## CLN5, CLN5 intracellular trafficking protein, Equus caballus [F6S1Y9]

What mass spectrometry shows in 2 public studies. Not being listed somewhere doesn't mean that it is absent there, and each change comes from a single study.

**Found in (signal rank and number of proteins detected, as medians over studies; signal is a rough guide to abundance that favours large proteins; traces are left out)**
  myofibroblasts | #1300 of 3200 (1 study)
  superficial digital flexor tendon | #2300 of 4600 (1 study)
  deep digital flexor tendon | #2700 of 3900 (1 study)